OGFOD1 – Prolyl 3-hydroxylase OGFOD1, Gallus gallus [F1NBM0]

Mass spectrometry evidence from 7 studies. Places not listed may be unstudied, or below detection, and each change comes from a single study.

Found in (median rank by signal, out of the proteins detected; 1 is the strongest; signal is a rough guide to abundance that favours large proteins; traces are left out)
- DT40 cells | #650 of 4100 (1 study)
- chondrogenic micromass culture | #1300 of 5900 (1 study)
- brain | #2000 of 6300 (1 study)
- bursa of Fabricius (Gallus gallus with Reticuloendotheliosis virus) | #2000 of 5600 (1 study)
- midbrain | #2200 of 5800 (1 study)
- liver | #2600 of 5300 (1 study)

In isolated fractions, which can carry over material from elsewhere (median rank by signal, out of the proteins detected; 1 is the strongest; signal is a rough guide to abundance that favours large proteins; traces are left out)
- DT40 cells, chromatin | #450 of 4200 (1 study)

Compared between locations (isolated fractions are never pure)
- Gallus gallus embryo cells; migrasomes (collagen) vs cell body: 1.8-fold lower (n=3)
- Gallus gallus embryo cells; migrasomes (trypsin) vs cell body: 2-fold lower (n=2)